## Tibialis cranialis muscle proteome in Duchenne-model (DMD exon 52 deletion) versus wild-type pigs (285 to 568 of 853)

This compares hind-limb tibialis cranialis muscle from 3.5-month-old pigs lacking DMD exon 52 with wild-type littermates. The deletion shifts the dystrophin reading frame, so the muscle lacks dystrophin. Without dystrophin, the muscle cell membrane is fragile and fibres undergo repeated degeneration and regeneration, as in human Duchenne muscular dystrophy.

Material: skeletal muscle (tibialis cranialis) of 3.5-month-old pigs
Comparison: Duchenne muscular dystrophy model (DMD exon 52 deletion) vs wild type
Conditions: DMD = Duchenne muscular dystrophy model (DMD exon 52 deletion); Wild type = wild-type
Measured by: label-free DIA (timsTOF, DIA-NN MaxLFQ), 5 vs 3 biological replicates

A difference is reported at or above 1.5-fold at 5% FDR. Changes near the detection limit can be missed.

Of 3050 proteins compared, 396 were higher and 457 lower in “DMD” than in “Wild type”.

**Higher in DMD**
NME1 (Nucleoside diphosphate kinase) [A0A287AS29]: 2.3x, 5/5 agree; ASAH1 (ceramidase) [F1SES5]: 2.2x, 5/5 agree; P4HA2 (procollagen-proline 4-dioxygenase) [I3L5Y0]: 2.2x, 5/5 agree; ANXA2 (Annexin A2) [P19620]: 2.2x, 5/5 agree; DMPK (non-specific serine/threonine protein kinase) [A0A287A6K5]: 2.2x, 5/5 agree; PTMS (Parathymosin) [A0A287B883]: 2.2x, 5/5 agree; FBLN1 (Fibulin-1) [A0A287AL89]: 2.2x, 5/5 agree; PTMA (Prothymosin alpha) [A0A5G2RFE7]: 2.2x, 5/5 agree; FKBP15 (peptidylprolyl isomerase) [A0A5G2QLL8]: 2.2x, 5/5 agree; TXN (Thioredoxin) [P82460]: 2.2x, 5/5 agree; A0A075B7I6 (Ig-like domain-containing protein): 2.1x, 5/5 agree; COLGALT1 (procollagen galactosyltransferase) [A0A287AXP9]: 2.1x, 5/5 agree; A0A8W4FHY5 (Ig-like domain-containing protein): 2.1x, 5/5 agree; ABI3BP (ABI family member 3 binding protein) [A0A286ZYL3]: 2.1x, 5/5 agree; RPS23 (Small ribosomal subunit protein uS12) [Q6SA96]: 2.1x, 5/5 agree; GRN (Progranulin) [A0A5G2R1P5]: 2.1x, 5/5 agree; MSN (Moesin) [A0A287BED9]: 2.1x, 5/5 agree; DAB2 (DAB adaptor protein 2) [A0A287A8N7]: 2.1x, 5/5 agree; SNRPE (Small nuclear ribonucleoprotein E) [A1XQR9]: 2.1x, 5/5 agree; GBA1 (Glucosylceramidase) [A0A4X1W0Q8]: 2.1x, 5/5 agree; MARCKS (Myristoylated alanine-rich C-kinase substrate) [A0A287BRL8]: 2.1x, 5/5 agree; CARHSP1 (Calcium regulated heat stable protein 1) [A0A4X1VPW4]: 2.1x, 5/5 agree; PLD3 (5'-3' exonuclease PLD3) [A0A287AQV3]: 2.1x, 5/5 agree; FKBP9 (peptidylprolyl isomerase) [I3LRT6]: 2.1x, 5/5 agree; SERPINH1 (Serpin H1) [A0A286ZRU9]: 2.1x, 5/5 agree; SNRPG (Small nuclear ribonucleoprotein G) [F2Z5V2]: 2.1x, 5/5 agree; PPIB (Peptidyl-prolyl cis-trans isomerase) [A0A286ZW70]: 2.1x, 5/5 agree; IGHM (Ig mu chain C region) [A0A287ALC1]: 2.1x, 5/5 agree; APRT (adenine phosphoribosyltransferase) [F1S6K5]: 2.1x, 5/5 agree.
SH3BGRL (SH3 domain-binding glutamic acid-rich-like protein) [F1S1R4]: 2.1x, 5/5 agree; ORM1 (Alpha-1-acid glycoprotein) [F1SN68]: 2.1x, 5/5 agree; HEXA (Beta-hexosaminidase) [A0A287A7V3]: 2.1x, 5/5 agree; FBLN2 (Fibulin-2) [F1SPG5]: 2x, 5/5 agree; NAGA (Alpha-galactosidase) [A0A287AV20]: 2x, 5/5 agree; TKTL1 [A0A8D0MI12]: 2x, 4/4 agree; PABPC1 (Polyadenylate-binding protein) [A0A286ZZL8]: 2x, 5/5 agree; SQOR (Sulfide:quinone oxidoreductase, mitochondrial) [F1SN58]: 2x, 5/5 agree; TNXB (Tenascin XB) [K7GRK7]: 2x, 5/5 agree; PYCR1 (Pyrroline-5-carboxylate reductase) [A0A287A0V6]: 2x, 5/5 agree; NHERF1 (Na(+)/H(+) exchange regulatory cofactor NHE-RF) [A0A287AAH4]: 2x, 5/5 agree; ACTR3 (Actin related protein 3) [F2Z5D2]: 2x, 5/5 agree; ARPC3 (Actin-related protein 2/3 complex subunit 3) [B5APU8]: 2x, 5/5 agree; ARHGAP1 (Rho GTPase activating protein 1) [A0A287AZG0]: 2x, 5/5 agree; S100A10 (Protein S100-A10) [P04163]: 2x, 5/5 agree; CALD1 (Caldesmon 1) [A0A286ZUH0]: 2x, 5/5 agree; MARCKSL1 (MARCKS-related protein) [A0A287B4N8]: 2x, 5/5 agree; VASP (Vasodilator-stimulated phosphoprotein) [A0A286ZJ91]: 2x, 5/5 agree; PRKCSH (Glucosidase 2 subunit beta) [A0A4X1VLB3]: 2x, 5/5 agree; CLIC4 (Chloride intracellular channel protein) [A0A287ADH9]: 2x, 5/5 agree; F1SSA6 (Myosin-10): 1.9x, 5/5 agree; UAP1 (UDP-N-acetylglucosamine pyrophosphorylase 1) [A0A287B792]: 1.9x, 5/5 agree; CNN2 (Calponin-2) [Q08094]: 1.9x, 5/5 agree; COPA (Coatomer subunit alpha) [A0A5G2QHU0]: 1.9x, 5/5 agree; NAGK (N-acetyl-D-glucosamine kinase) [A0A480KE10]: 1.9x, 5/5 agree; ARHGDIB (Rho GDP dissociation inhibitor beta) [A0A4X1V4G4]: 1.9x, 5/5 agree; TWF1 (Twinfilin-1) [A0A287A2T9]: 1.9x, 5/5 agree; CBR3 (Carbonyl reductase (NADPH)) [F1SGX4]: 1.9x, 5/5 agree; ARFIP1 (ADP ribosylation factor interacting protein 1) [A0A287A4N1]: 1.9x, 5/5 agree.
GFUS (GDP-L-fucose synthase) [A0A286ZUK6]: 1.9x, 5/5 agree; A0A5G2R6H9 (Myosin-10): 1.9x, 5/5 agree; NDRG1 (N-myc downstream regulated 1) [A0A287BKE2]: 1.9x, 5/5 agree; CFH (Complement factor H) [A0A287B4T5]: 1.9x, 5/5 agree; APOC3 (Apolipoprotein C-III) [P27917]: 1.9x, 5/5 agree; PDIA6 (Protein disulfide-isomerase A6) [A0A4X1UE23]: 1.9x, 5/5 agree; GIGYF2 (GRB10 interacting GYF protein 2) [A0A287ARE6]: 1.9x, 5/5 agree; ACTB (Actin, cytoplasmic 1) [Q6QAQ1]: 1.9x, 5/5 agree; CSK (Tyrosine-protein kinase) [A0A8W4FAC0]: 1.9x, 5/5 agree; PYCR3 (Pyrroline-5-carboxylate reductase) [A0A287A3W3]: 1.9x, 5/5 agree; TMX3 (protein disulfide-isomerase) [A0A4X1TTV2]: 1.9x, 5/5 agree; EHD4 (EH domain containing 4) [I3LDA5]: 1.9x, 5/5 agree; PAFAH1B3 (Platelet-activating factor acetylhydrolase IB subunit alpha1) [F1RGI2]: 1.9x, 5/5 agree; PGD (6-phosphogluconate dehydrogenase, decarboxylating) [A0A5G2QR34]: 1.9x, 5/5 agree; PDIA3 (Protein disulfide-isomerase) [F6QA08]: 1.9x, 5/5 agree; U2AF1 (Splicing factor U2AF 35 kDa subunit isoform X1) [A0A287AJB4]: 1.9x, 5/5 agree; PEA15 (Astrocytic phosphoprotein PEA-15) [A0A287AGA5]: 1.9x, 5/5 agree; GLRX (Glutaredoxin-1) [P12309]: 1.9x, 5/5 agree; CTTN (Src substrate cortactin) [A0A287AUL3]: 1.9x, 5/5 agree; ACSF2 (Medium-chain acyl-CoA ligase ACSF2, mitochondrial) [A0A287AV54]: 1.9x, 5/5 agree; CTSC (Dipeptidyl peptidase 1) [A0A4X1U3C8]: 1.9x, 5/5 agree; P4HA1 (Prolyl 4-hydroxylase subunit alpha-1) [A0A5G2R790]: 1.9x, 5/5 agree; PFKP (ATP-dependent 6-phosphofructokinase) [F1RX49]: 1.9x, 5/5 agree; CP [A0A287A718]: 1.9x, 5/5 agree; LMNA (Prelamin-A/C) [Q3ZD69]: 1.9x, 5/5 agree; LAMP2 (Lysosome-associated membrane glycoprotein 2) [A0A287B836]: 1.9x, 5/5 agree; SORBS1 (Sorbin and SH3 domain containing 1) [A0A287BPW9]: 1.9x, 5/5 agree; HMCN2 (Hemicentin-2) [F1S0Y1]: 1.8x, 5/5 agree; AP2A2 (AP-2 complex subunit alpha) [F1RZ02]: 1.8x, 5/5 agree.
INPP1 (Inositol polyphosphate 1-phosphatase) [F1SN51]: 1.8x, 5/5 agree; HPRT1 (Hypoxanthine-guanine phosphoribosyltransferase) [Q45FY6]: 1.8x, 5/5 agree; SNX17 (Sorting nexin-17) [A0A5G2R118]: 1.8x, 5/5 agree; RPS26 (Small ribosomal subunit protein eS26) [P49171]: 1.8x, 5/5 agree; YWHAZ (14-3-3 protein zeta/delta) [A0A480PLY3]: 1.8x, 5/5 agree; CFI (Acrosin) [A0A5G2QQU5]: 1.8x, 5/5 agree; PI16 (Peptidase inhibitor 16) [F1RVS9]: 1.8x, 5/5 agree; ZNF326 (DBIRD complex subunit ZNF326) [A0A287BHC7]: 1.8x, 5/5 agree; ACTR2 (Actin-related protein 2) [A0A4X1WA58]: 1.8x, 5/5 agree; PI4KA (1-phosphatidylinositol 4-kinase) [A0A287AIF1]: 1.8x, 5/5 agree; CASP3 (Caspase-3) [Q95ND5]: 1.8x, 5/5 agree; LOC110258364 (LIM zinc-binding domain-containing protein) [A0A287B781]: 1.8x, 5/5 agree; ARHGEF6 (Rac/Cdc42 guanine nucleotide exchange factor 6) [A0A286ZS60]: 1.8x, 5/5 agree; SRI (Sorcin) [A0A287AR67]: 1.8x, 5/5 agree; YWHAQ (14-3-3 protein theta) [A0A5G2QZA1]: 1.8x, 5/5 agree; HSP90B1 (Endoplasmin) [Q29092]: 1.8x, 5/5 agree; CASP6 (Caspase-6) [A0A4X1UXQ4]: 1.8x, 5/5 agree; UGDH (UDP-glucose 6-dehydrogenase) [A0A5G2Q7H2]: 1.8x, 5/5 agree; ARPC2 (Arp2/3 complex 34 kDa subunit) [F1SS01]: 1.8x, 5/5 agree; HNRNPUL1 (Heteroous nuclear ribonucleoprotein U like 1) [A0A5G2QT53]: 1.8x, 5/5 agree; COPG1 (Coatomer subunit gamma) [F1SPF9]: 1.8x, 5/5 agree; ARRB1 (Beta-arrestin-1) [A0A286ZND1]: 1.8x, 5/5 agree; SELENOM [I3LF57]: 1.8x, 5/5 agree; SET (SET nuclear proto-onco) [A0A5G2QBC5]: 1.8x, 5/5 agree; MICU2 (Calcium uptake protein 2, mitochondrial) [A0A287AZY0]: 1.8x, 5/5 agree; LIMCH1 (LIM and calponin homology domains 1) [A0A287AMS3]: 1.8x, 5/5 agree; ARAP1 (ArfGAP with RhoGAP domain, ankyrin repeat and PH domain 1) [A0A5G2QQ18]: 1.8x, 5/5 agree; ILF2 (Interleukin enhancer-binding factor 2) [K7GS49]: 1.8x, 5/5 agree; CASP7 (Caspase-3) [K9J6J4]: 1.8x, 5/5 agree.
APOE (Apolipoprotein E) [P18650]: 1.8x, 5/5 agree; C6 (Complement component C6) [A0A5G2R8T9]: 1.8x, 5/5 agree; GPX7 (Glutathione peroxidase) [A0A287A2G6]: 1.8x, 5/5 agree; VPS16 (Vacuolar protein sorting-associated protein 16 homolog) [A0A287A9L5]: 1.8x, 5/5 agree; GOLGA2 (Golgin subfamily A conserved domain-containing protein) [A0A5G2QR08]: 1.8x, 5/5 agree; DBN1 (Drebrin 1) [A0A287B4F5]: 1.8x, 5/5 agree; PPIG (peptidylprolyl isomerase) [A0A287A6U3]: 1.8x, 5/5 agree; PDIA4 (Protein disulfide-isomerase A4) [A0A8W4F7L2]: 1.8x, 5/5 agree; SEC31A (Protein transport protein Sec31A) [A0A287AJF0]: 1.7x, 5/5 agree; ARF1 (ADP ribosylation factor 1) [A0A286ZZ57]: 1.7x, 5/5 agree; COPB1 (Coatomer subunit beta) [F1S982]: 1.7x, 5/5 agree; MAP1S (Microtubule associated protein 1S) [A0A286ZUZ5]: 1.7x, 5/5 agree; COPB2 (Coatomer subunit beta') [A0A286ZPT0]: 1.7x, 5/5 agree; POLR2B (DNA-directed RNA polymerase subunit beta) [I3LGP4]: 1.7x, 5/5 agree; OSTF1 (Osteoclast-stimulating factor 1) [Q8MJ49]: 1.7x, 5/5 agree; LRPAP1 (Alpha-2-macroglobulin receptor-associated protein) [F1S8M9]: 1.7x, 5/5 agree; TTLL12 (Tubulin tyrosine ligase like 12) [A0A5G2QLE8]: 1.7x, 5/5 agree; RPL3 (Large ribosomal subunit protein uL3) [Q29293]: 1.7x, 5/5 agree; SH3BGRL3 (SH3 domain-binding glutamic acid-rich-like protein) [A0A286ZWS0]: 1.7x, 5/5 agree; MTHFD1 (C-1-tetrahydrofolate synthase, cytoplasmic) [A0A5G2QGH4]: 1.7x, 5/5 agree; SH3GL1 (SH3 domain containing GRB2 like 1, endophilin A2) [A0A8W4F870]: 1.7x, 5/5 agree; SF3A2 (Splicing factor 3A subunit 2) [A0A287AN25]: 1.7x, 5/5 agree; CYFIP1 (Cytoplasmic FMR1-interacting protein) [A0A8W4FEI6]: 1.7x, 5/5 agree; SNX4 (Sorting nexin 4) [A0A287A9C0]: 1.7x, 5/5 agree; ACTN4 (Actinin alpha 4) [F1RI39]: 1.7x, 5/5 agree; ITIH4 (Inter-alpha-trypsin inhibitor heavy chain 4) [A0A286ZN24]: 1.7x, 5/5 agree.

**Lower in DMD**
ALDOC (Fructose-bisphosphate aldolase) [A0A286ZWI1]: 2.3x, 5/5 agree; MYLK2 (Myosin light chain kinase 2) [A0A8W4FP96]: 2.3x, 5/5 agree; COQ4 (Ubiquinone biosynthesis protein COQ4 homolog, mitochondrial) [F1RR97]: 2.3x, 5/5 agree; MDH1 (Malate dehydrogenase, cytoplasmic) [P11708]: 2.3x, 5/5 agree; ADHFE1 (Hydroxyacid-oxoacid transhydrogenase, mitochondrial) [A0A5G2QMA8]: 2.3x, 5/5 agree; HSD17B8 ((3R)-3-hydroxyacyl-CoA dehydrogenase) [Q9XT00]: 2.3x, 5/5 agree; NDUFA8 (NADH dehydrogenase [ubiquinone] 1 alpha subcomplex subunit 8) [F1SLR1]: 2.3x, 5/5 agree; NDUFS4 (NADH dehydrogenase [ubiquinone] iron-sulfur protein 4, mitochondrial) [A0A4X1SN37]: 2.3x, 5/5 agree; LOC102158609 (Phosphoethanolamine/phosphocholine phosphatase) [A0A287AXH2]: 2.3x, 5/5 agree; PYGM (Alpha-1,4 glucan phosphorylase) [F1RQQ8]: 2.3x, 5/5 agree; LMCD1 (LIM and cysteine-rich domains protein 1) [Q5PXT2]: 2.3x, 5/5 agree; CBR4 (3-oxoacyl-[acyl-carrier-protein] reductase) [F1RIX8]: 2.2x, 5/5 agree; SHMT1 (Serine hydroxymethyltransferase) [A0A286ZSR0]: 2.2x, 3/3 agree; COQ10A (Coenzyme Q10A) [F1SLZ5]: 2.2x, 5/5 agree; DNPEP (Aspartyl aminopeptidase) [A0A287A7C2]: 2.2x, 5/5 agree; HBA (Hemoglobin subunit alpha) [P01965]: 2.2x, 5/5 agree; APOA4 (Apolipoprotein A-IV) [O46409]: 2.2x, 5/5 agree; ALDOA (Fructose-bisphosphate aldolase) [A0A286ZYX8]: 2.2x, 5/5 agree; SCRN2 (Secernin-2) [A0A287BJ40]: 2.2x, 5/5 agree; IDH3A (Isocitrate dehydrogenase [NAD] subunit alpha, mitochondrial) [P56471]: 2.2x, 5/5 agree; PSMG1 [A0A5G2QB67]: 2.2x, 2/2 agree.
ABRA (Actin-binding Rho-activating protein) [B5SNZ6]: 2.2x, 4/4 agree; PRDX2 (Peroxiredoxin-2) [A0A287BAZ6]: 2.2x, 5/5 agree; COX5B (Cytochrome c oxidase subunit 5B, mitochondrial) [Q5S3G4]: 2.2x, 5/5 agree; HADH (Hydroxyacyl-coenzyme A dehydrogenase, mitochondrial) [P00348]: 2.2x, 5/5 agree; HAGH (Hydroxyacylglutathione hydrolase, mitochondrial) [A0A287AZ17]: 2.2x, 5/5 agree; NDUFS2 (NADH dehydrogenase [ubiquinone] iron-sulfur protein 2, mitochondrial) [A0A5G2R3N7]: 2.2x, 5/5 agree; EPB41 (Protein 4.1) [A0A287A0X7]: 2.2x, 5/5 agree; ADSL (Adenylosuccinate lyase) [A0A5G2QYT3]: 2.2x, 5/5 agree; GPD1 (Glycerol-3-phosphate dehydrogenase [NAD(+)]) [A0A4X1WCQ0]: 2.2x, 5/5 agree; ACAT1 (Acetyl-CoA acetyltransferase, mitochondrial) [I3LP02]: 2.2x, 5/5 agree; COQ7 (5-demethoxyubiquinone hydroxylase, mitochondrial) [A0A287A0B5]: 2.2x, 5/5 agree; PRKAB2 (5'-AMP-activated protein kinase subunit beta-1) [F1SDB6]: 2.2x, 5/5 agree; PKM (Pyruvate kinase) [A0A4X1TEM7]: 2.2x, 5/5 agree; SCRN3 (Secernin 3) [A0A8D1VMH1]: 2.2x, 5/5 agree; APIP (Methylthioribulose-1-phosphate dehydratase) [A0A5G2R267]: 2.2x, 5/5 agree; CRAT (Carnitine O-acetyltransferase) [A0A286ZRC3]: 2.2x, 5/5 agree; L2HGDH (L-2-hydroxyglutarate dehydrogenase, mitochondrial) [A0A286ZQZ4]: 2.2x, 5/5 agree; LAMA2 (Laminin subunit alpha-2) [A0A287A027]: 2.2x, 5/5 agree; UROS (Uroporphyrinogen-III synthase) [A0A286ZT98]: 2.2x, 3/3 agree; MDH2 (Malate dehydrogenase, mitochondrial) [P00346]: 2.2x, 5/5 agree; IDH3B (Isocitrate dehydrogenase [NAD] subunit, mitochondrial) [Q1G1K7]: 2.2x, 5/5 agree.
ENO2 (phosphopyruvate hydratase) [I3LCN1]: 2.2x, 5/5 agree; D2HGDH (D-2-hydroxyglutarate dehydrogenase, mitochondrial) [A0A287B6H6]: 2.2x, 5/5 agree; NT5DC1 (5'-nucleotidase domain-containing protein 1) [K7GPB8]: 2.1x, 5/5 agree; PRDX3 (Thioredoxin-dependent peroxide reductase, mitochondrial) [A0A5G2QKD9]: 2.1x, 5/5 agree; CAPZB (F-actin-capping protein subunit beta) [A0A287AP52]: 2.1x, 5/5 agree; PRDX6 (Peroxiredoxin-6) [Q9TSX9]: 2.1x, 5/5 agree; IMPA1 (Inositol-1-monophosphatase) [A0A287AVN0]: 2.1x, 5/5 agree; ACYP2 (Acylphosphatase-2) [P00819]: 2.1x, 5/5 agree; NDUFV1 (NADH dehydrogenase [ubiquinone] flavoprotein 1, mitochondrial) [A0A4X1SZP7]: 2.1x, 5/5 agree; LDHD (D-lactate dehydrogenase (cytochrome)) [F1S451]: 2.1x, 5/5 agree; GOT1 (Aspartate aminotransferase, cytoplasmic) [P00503]: 2.1x, 5/5 agree; PDP1 ([Pyruvate dehydrogenase [acetyl-transferring]]-phosphatase 1, mitochondrial) [A0A287A5F9]: 2.1x, 5/5 agree; NDUFA4 (Cytochrome c oxidase subunit NDUFA4) [I3LJI1]: 2.1x, 5/5 agree; ATP5F1A (ATP synthase F(1) complex subunit alpha, mitochondrial) [P80021]: 2.1x, 5/5 agree; UBE2G1 [F1RGQ5]: 2.1x, 5/5 agree; NDUFAB1 (Acyl carrier protein) [A0A287AAR5]: 2.1x, 5/5 agree; ACSF3 (Malonate--CoA ligase ACSF3, mitochondrial) [A0A286ZYB0]: 2.1x, 5/5 agree; PDHB (Pyruvate dehydrogenase E1 component subunit beta) [A0A5G2QSU5]: 2.1x, 5/5 agree; PPIF (Peptidyl-prolyl cis-trans isomerase) [A0A287AP21]: 2.1x, 5/5 agree; PRKAA2 (5'-AMP-activated protein kinase catalytic subunit alpha-2) [Q28948]: 2.1x, 5/5 agree; KGD4 (Alpha-ketoglutarate dehydrogenase subunit 4) [A0A8D1KI85]: 2.1x, 5/5 agree.
NDUFA9 (NADH dehydrogenase [ubiquinone] 1 alpha subcomplex subunit 9, mitochondrial) [A0A287AE88]: 2.1x, 5/5 agree; NDUFS6 (NADH dehydrogenase [ubiquinone] iron-sulfur protein 6, mitochondrial) [F1S031]: 2.1x, 5/5 agree; DLD (Dihydrolipoyl dehydrogenase, mitochondrial) [P09623]: 2.1x, 5/5 agree; CDKN1B (Cyclin-dependent kinase inhibitor 1B) [Q9BDC3]: 2.1x, 5/5 agree; NDUFA12 (NADH dehydrogenase [ubiquinone] 1 alpha subcomplex subunit 12) [F1SQP4]: 2.1x, 5/5 agree; MYH1 (Myosin-1) [Q9TV61]: 2.1x, 5/5 agree; SUCLG1 (Succinate--CoA ligase [ADP/GDP-forming] subunit alpha, mitochondrial) [O19069]: 2.1x, 5/5 agree; UQCRC2 (Cytochrome b-c1 complex subunit 2, mitochondrial) [A0A5G2REY8]: 2.1x, 5/5 agree; MYOZ1 (Myozenin-1) [Q4PS85]: 2.1x, 5/5 agree; CAT (Catalase) [A0A4X1SSR6]: 2.1x, 5/5 agree; EPM2A (Laforin) [A0A480KMF2]: 2.1x, 5/5 agree; BDH2 (Dehydrogenase/reductase SDR family member 6) [A0A286ZSA7]: 2.1x, 5/5 agree; PCCA (Propionyl-CoA carboxylase alpha chain, mitochondrial) [P0DTA4]: 2.1x, 5/5 agree; PGM1 (Phosphoglucomutase-1) [F1S814]: 2.1x, 5/5 agree; MAPRE2 (Microtubule-associated protein RP/EB family member 2) [F1SAJ9]: 2.1x, 5/5 agree; PDPR (Pyruvate dehydrogenase phosphatase regulatory subunit, mitochondrial) [A0A287AAG7]: 2.1x, 5/5 agree; HOMER1 (Homer protein homolog 1) [A0A286ZL34]: 2.1x, 5/5 agree; LOC100302368 (trypsin) [A0A287B5W2]: 2.1x, 5/5 agree; GYG1 (glycogenin glucosyltransferase) [A0A286ZUI9]: 2.1x, 5/5 agree; HIF1AN (Hypoxia-inducible factor 1-alpha inhibitor) [A0A287B4M9]: 2.1x, 5/5 agree; GSTK1 (Glutathione S-transferase kappa) [F1SRV4]: 2.1x, 5/5 agree.
DUSP3 (Dual specificity protein phosphatase) [A0A480UG54]: 2.1x, 5/5 agree; TNNT3 (Troponin T, fast skeletal muscle) [A0A287AAI0]: 2.1x, 5/5 agree; MYL11 (Myosin light chain 11) [A0A287A6F0]: 2.1x, 5/5 agree; LOC106510200 (Glutathione S-transferase) [A0A5G2R4D9]: 2.1x, 5/5 agree; ACTA1 (Actin, alpha skeletal muscle) [P68137]: 2.1x, 5/5 agree; RANGRF (Ran guanine nucleotide release factor) [A0A287AY47]: 2.1x, 5/5 agree; SYNPO2L (Synaptopodin 2 like) [A0A287ACF3]: 2.1x, 5/5 agree; ETFB (Electron transfer flavoprotein subunit beta) [Q6UAQ8]: 2.1x, 5/5 agree; ATP5F1C (ATP synthase subunit gamma) [A0A287AHM1]: 2.1x, 5/5 agree; NUTF2 (Nuclear transport factor 2) [A0A4X1UDL5]: 2.1x, 5/5 agree; ATP5PD (ATP synthase peripheral stalk subunit d, mitochondrial) [A0A4X1V3L8]: 2.1x, 5/5 agree; NEB (Nebulin) [A0A287B5G8]: 2.1x, 5/5 agree; ACADM (Medium-chain specific acyl-CoA dehydrogenase, mitochondrial) [P41367]: 2.1x, 5/5 agree; NMNAT3 (Nicotinamide-nucleotide adenylyltransferase) [A0A5G2RAR2]: 2.1x, 5/5 agree; NDUFB10 (NADH dehydrogenase [ubiquinone] 1 beta subcomplex subunit 10) [I3LDC3]: 2x, 5/5 agree; PUDP (Pseudouridine-5'-phosphatase) [I3LS97]: 2x, 5/5 agree; RMDN1 (Regulator of microtubule dynamics protein 1) [A0A286ZK35]: 2x, 5/5 agree; ACAD8 (Isobutyryl-CoA dehydrogenase, mitochondrial) [A0A8W4FBI6]: 2x, 5/5 agree; TBX15 (T-box transcription factor 15) [F1SAZ2]: 2x, 5/5 agree; L3HYPDH (trans-L-3-hydroxyproline dehydratase) [A0A286ZTS1]: 2x, 5/5 agree; BCKDHB (3-methyl-2-oxobutanoate dehydrogenase (2-methylpropanoyl-transferring)) [A0A5G2QWA0]: 2x, 5/5 agree.
CARNS1 (Carnosine synthase 1) [F1RUY9]: 2x, 5/5 agree; FBXO40 (F-box only protein 40) [F1SPD6]: 2x, 5/5 agree; HDHD5 (Haloacid dehalogenase-like hydrolase domain-containing 5) [A0A5G2QYJ0]: 2x, 5/5 agree; ECHDC1 (Ethylmalonyl-CoA decarboxylase) [A0A4X1UF11]: 2x, 5/5 agree; ATP5F1B (ATP synthase subunit beta) [F1SLA0]: 2x, 5/5 agree; SUCLA2 (Succinate--CoA ligase [ADP-forming] subunit beta, mitochondrial) [F1RK10]: 2x, 5/5 agree; ECHS1 (Enoyl-CoA hydratase, mitochondrial) [A0A287AA21]: 2x, 5/5 agree; TPM2 (Tropomyosin 2) [A0A8W4FLZ3]: 2x, 5/5 agree; ATP5PO (ATP synthase peripheral stalk subunit OSCP, mitochondrial) [Q2EN81]: 2x, 5/5 agree; ECI1 [A0A287BFS1]: 2x, 5/5 agree; UCHL3 (Ubiquitin carboxyl-terminal hydrolase) [A0A8D1E0U5]: 2x, 5/5 agree; PRR33 (Proline rich 33) [A0A287BKA5]: 2x, 5/5 agree; ADPRHL1 (Inactive ADP-ribosyltransferase ARH2) [A0A8W4FD57]: 2x, 5/5 agree; ATP5ME (ATP synthase F(0) complex subunit e, mitochondrial) [Q9MYT8]: 2x, 5/5 agree; PARK7 (Parkinson disease protein 7 homolog) [Q0R678]: 2x, 5/5 agree; CASQ1 (Calsequestrin) [A0A4X1VTL1]: 2x, 5/5 agree; GSTZ1 (Maleylacetoacetate isomerase) [A0A4X1T3R0]: 2x, 5/5 agree; LOC100622246 (Carbonyl reductase (NADPH)) [A0A287BL83]: 2x, 5/5 agree; PCYOX1 (Prenylcysteine oxidase 1) [I3L9F5]: 2x, 5/5 agree; UQCRC1 (Cytochrome b-c1 complex subunit 1, mitochondrial) [A0A287A558]: 2x, 5/5 agree; BDH1 (D-beta-hydroxybutyrate dehydrogenase, mitochondrial) [F1SQX8]: 2x, 5/5 agree.
OGDH (2-oxoglutarate dehydrogenase complex component E1) [A0A286ZV48]: 2x, 5/5 agree; SPRYD4 (SPRY domain-containing protein 4) [I3L9T3]: 2x, 5/5 agree; RTN4IP1 (NAD(P)H oxidoreductase RTN4IP1, mitochondrial) [A0A287BIM5]: 2x, 5/5 agree; GPI (Glucose-6-phosphate isomerase) [P08059]: 2x, 5/5 agree; PLEKHF1 (Pleckstrin homology domain-containing family F member 1) [A0A5G2RAS5]: 2x, 5/5 agree; ATP5PB (ATP synthase subunit b) [A0A4X1TAY8]: 2x, 5/5 agree; CAPZA2 (F-actin-capping protein subunit alpha-2) [Q29221]: 2x, 5/5 agree; ANK1 (Ankyrin-1) [F1SE30]: 2x, 5/5 agree; PDHA1 (Pyruvate dehydrogenase E1 component subunit alpha) [I3LCI2]: 2x, 5/5 agree; MPI (Mannose-6-phosphate isomerase) [A0A287BNZ5]: 2x, 5/5 agree; NIPSNAP2 (Nipsnap homolog 2) [A0A287ABB8]: 2x, 5/5 agree; MYBPC1 (Myosin-binding protein C, slow-type) [A0A8D1IV52]: 2x, 5/5 agree; COQ6 (Ubiquinone biosynthesis monooxygenase COQ6, mitochondrial) [A0A287ASX8]: 1.9x, 5/5 agree; WDR44 (WD repeat-containing protein 44) [A0A5G2QWB1]: 1.9x, 5/5 agree; MCCC2 (methylcrotonoyl-CoA carboxylase) [A0A287B773]: 1.9x, 5/5 agree; ALDH5A1 (Succinate-semialdehyde dehydrogenase, mitochondrial) [A0A5G2QIN8]: 1.9x, 5/5 agree.